HNRNPL (Heteroous nuclear ribonucleoprotein L), Equus caballus

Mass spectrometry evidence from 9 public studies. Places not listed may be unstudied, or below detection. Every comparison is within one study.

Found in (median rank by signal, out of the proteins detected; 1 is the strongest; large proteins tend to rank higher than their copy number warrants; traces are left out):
• myofibroblasts  no. 230 of 3200 (1 study)
• endometrium  no. 590 of 2000 (1 study)
• right ventricle  no. 1000 of 4600 (1 study)
• synovial fluid  no. 390 of 670 (1 study)
• dental pulp  no. 450 of 880 (1 study)
• articular cartilage  no. 880 of 3000 (1 study)
• right atrium  no. 1300 of 3900 (2 studies, 960 to 1600)
• left ventricle  no. 1300 of 3600 (2 studies, 980 to 1600)
• common digital extensor tendon  no. 1400 of 3800 (1 study)
• superficial digital flexor tendon  no. 1600 of 4600 (1 study)
• deep digital flexor tendon  no. 1600 of 3900 (1 study)
• left atrium  no. 1600 of 3100 (3 studies, 1000 to 1700)